== Daphnia magna Lysosomal aspartic Protease (APZ42_028673) [A0A164QAA2] ==

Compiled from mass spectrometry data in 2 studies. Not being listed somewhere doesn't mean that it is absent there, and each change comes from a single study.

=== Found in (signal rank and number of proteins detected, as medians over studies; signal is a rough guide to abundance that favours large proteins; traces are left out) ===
  gut	no. 560 of 5000 (1 study)
  whole organism	no. 600 of 2300 (1 study)
  whole body	no. 950 of 4400 (1 study)